Rattus norvegicus Nnt NAD(P) transhydrogenase, mitochondrial

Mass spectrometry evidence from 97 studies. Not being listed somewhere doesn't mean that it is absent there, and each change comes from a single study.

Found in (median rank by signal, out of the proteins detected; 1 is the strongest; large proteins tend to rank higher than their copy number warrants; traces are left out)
* left ventricle; rank 12 of 5400 (1 study)
* right ventricle; rank 24 of 5300 (1 study)
* left atrium; rank 30 of 5600 (1 study)
* right atrium; rank 31 of 5700 (1 study)
* R28 cells; rank 31 of 4200 (1 study)
* Sertoli cells; rank 33 of 4400 (1 study)
* heart left ventricle; rank 29 of 3000 (6 studies, 7 to 85)
* heart; rank 40 of 3200 (10 studies, middle half 28 to 63)
* cardiomyocyte-neuron co-culture; rank 52 of 2500 (1 study)
* submandibular gland; rank 74 of 4700 (1 study)
* atrial cardiomyocytes; rank 81 of 4400 (1 study)
* biotube graft; rank 58 of 1600 (1 study)
* cardiomyocytes; rank 110 of 4000 (3 studies, 34 to 290)
* neurointermediate lobe of pituitary; rank 150 of 7400 (2 studies, 150 to 160)
* kidney tubules; rank 150 of 5900 (1 study)
* kidney; rank 190 of 6200 (4 studies, 86 to 230)
* glomerulus; rank 230 of 6200 (1 study)
* prostate; rank 220 of 3900 (1 study)
* liver; rank 230 of 3500 (9 studies, middle half 170 to 300)
* spermatocytes; rank 290 of 4300 (1 study)
* INS-1 cells; rank 330 of 5000 (1 study)
* plantaris muscle; rank 160 of 1100 (1 study)
* primitive heart tube; rank 420 of 7100 (1 study)
* cerebellar white matter; rank 380 of 4900 (1 study)
* colon; rank 240 of 1800 (1 study)
* liver microtissues; rank 170 of 880 (1 study)
* skeletal muscle; rank 350 of 3400 (1 study)
* cochlea; rank 300 of 2000 (1 study)
* medial prefrontal cortex; rank 460 of 4500 (1 study)
* INS-1E cells; rank 540 of 6300 (2 studies, 160 to 920)
* tibialis anterior muscle; rank 190 of 640 (1 study)
* lung; rank 680 of 7600 (2 studies, 580 to 780)
* RCS cells; rank 470 of 3400 (1 study)
* heart primordium; rank 700 of 7200 (1 study)
* cardiac fibroblasts; rank 440 of 2800 (1 study)
* spermatids; rank 550 of 4200 (1 study)
* astrocytes; rank 510 of 3700 (1 study)
* ovary; rank 440 of 2400 (1 study)
* hippocampus; rank 580 of 4200 (10 studies, middle half 460 to 820)
* trigeminal ganglion; rank 670 of 4800 (1 study)
* NR8383 cells; rank 760 of 6000 (1 study)
* cerebellum molecular layer; rank 730 of 5100 (1 study)
* spinal cord; rank 840 of 6700 (2 studies, 410 to 1300)
* primary hepatocytes; rank 490 of 2200 (1 study)
* testis; rank 710 of 4400 (2 studies, 670 to 740)
* nucleus accumbens; rank 820 of 5900 (2 studies, 250 to 1400)
* bone marrow mesenchymal stromal cells; rank 940 of 7300 (1 study)
* ependymal cells; rank 380 of 1100 (1 study)
* medial amygdala; rank 780 of 4500 (1 study)
* neocortex; rank 690 of 3300 (1 study)
* thymus; rank 780 of 3800 (1 study)
* cerebral cortex; rank 800 of 3900 (1 study)
* cultured neuronal cells; rank 1000 of 6300 (1 study)
* spinal dorsal horn; rank 570 of 1700 (1 study)
* PC12 cells; rank 830 of 3600 (1 study)
* cortical neurons; rank 970 of 4700 (1 study)
* frontal cortex; rank 1100 of 5800 (2 studies, 470 to 1700)
* brain; rank 1200 of 3300 (5 studies, 740 to 1600)
* oligodendrocyte precursor cells; rank 1400 of 3400 (1 study)
* blood; rank 950 of 1400 (1 study)

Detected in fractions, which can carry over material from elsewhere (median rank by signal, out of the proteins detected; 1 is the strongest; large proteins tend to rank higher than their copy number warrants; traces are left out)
* right ventricle, mitochondria; rank 4 of 2500 (1 study)
* heart, mitochondria; rank 6 of 790 (1 study)
* L6 myoblasts, membranes; rank 49 of 6200 (1 study)
* kidney, mitochondria; rank 25 of 810 (1 study)
* cardiomyocytes, membranes and myofilaments; rank 72 of 1500 (1 study)
* spleen, extracellular matrix extract; rank 76 of 480 (1 study)
* frontal cortex, synaptosomes; rank 310 of 6700 (1 study)
* INS-1E cells, membranes; rank 440 of 9300 (1 study)
* striatum, membranes; rank 280 of 2400 (1 study)
* hippocampus, synaptosomes; rank 350 of 2100 (1 study)
* liver, microsomes; rank 610 of 5400 (1 study)
* hippocampus, synaptoneurosomes; rank 530 of 3800 (1 study)
* INS-1E cells, nucleus; rank 1300 of 9300 (1 study)

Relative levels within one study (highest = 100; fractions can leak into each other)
* left ventricle 100, right ventricle 64, right atrium 31, left atrium 29
* kidney 100, skeletal muscle 48, testis 17, lung 15
* kidney 100, liver 56, testis 28, brain 22
* fractions of INS-1E cells: membranes 100, whole 42, nucleus 28, cytoplasm 1

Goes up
* angiotumoroid (tumor cells plus microvascular fragments) vs tumor cell spheroid, in angiotumoroids of primary rat breast tumor cells co-cultured with adipose-derived microvascular fragments in low-attachment culture vs spheroids of primary rat breast tumor cells grown in low-attachment culture: 1.8× (n=4)
* angiotumoroid (tumor cells plus microvascular fragments) vs microvascular fragment spheroid, in angiotumoroids of primary rat breast tumor cells co-cultured with adipose-derived microvascular fragments in low-attachment culture vs spheroids of rat adipose-derived microvascular fragments grown in low-attachment culture: 2× (n=4)
* 3 days of differentiation vs undifferentiated myoblasts, in membrane-enriched fraction of rat L6 myoblast cell line differentiated into myotubes: 1.4× (n=3)
* 7-day myotubes vs undifferentiated myoblasts, in membrane-enriched fraction of rat L6 myoblast cell line differentiated into myotubes: 1.6× (n=3)

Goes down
* TNBS-induced ulcerative colitis vs untreated control, in colon tissue of rats: 1.9× (n=3)

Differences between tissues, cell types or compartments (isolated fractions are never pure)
* brain vs liver, in Rattus norvegicus: 2.3× lower (n=3)
* cardiac fibroblasts vs cardiomyocytes, in Rattus norvegicus: 4.6× lower (n=3)
* cytoplasm vs total lysate, in Rattus norvegicus INS-1E cells: 60× lower (n=3)
* membrane fraction vs total lysate, in Rattus norvegicus INS-1E cells: 1.9× higher (n=3)
* kidney vs liver, in Rattus norvegicus: 1.7× higher (n=3)
* tubules vs glomeruli, after ex vivo perifusion, in Rattus norvegicus: 2.3× higher (n=3)
* left atrium vs left ventricle, in heart tissue of rats: 3.3× lower (n=3)
* lung vs kidney, in Rattus norvegicus: 7× lower (n=4)
* right atrium vs right ventricle, in heart tissue of rats: 2.1× lower (n=3)
* leg muscle vs kidney, in Rattus norvegicus: 1.9× lower (n=4)
* testis vs kidney, in Rattus norvegicus: 5.6× lower (n=4)
* testis vs liver, in Rattus norvegicus: 1.9× lower (n=3)